## PF3D7_0925800 – Armadillo repeat protein, putative in Plasmodium falciparum [Q8I2Q1]

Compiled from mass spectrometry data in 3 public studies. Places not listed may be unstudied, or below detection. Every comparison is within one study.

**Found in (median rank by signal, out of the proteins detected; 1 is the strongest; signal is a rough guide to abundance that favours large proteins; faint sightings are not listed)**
* gametocytes | rank 1500 of 4300 (1 study)
* asexual blood stage (Plasmodium falciparum with Homo sapiens) | rank 2400 of 5900 (1 study)
* cultured cells | rank 2000 of 3900 (2 studies, 1700 to 2400)

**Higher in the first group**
* GID1 knockout vs wild type — Plasmodium falciparum parasites in cultured human red blood cells, whole cell lysate — 1.5x (n=5)
* GID2 knockout vs wild type — Plasmodium falciparum parasites in cultured human red blood cells, whole cell lysate — 1.5x (n=5)

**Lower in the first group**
* GD1 knockout vs wild type, day 5 — Plasmodium falciparum gametocytes in cultured human red blood cells — 1.9x (n=5)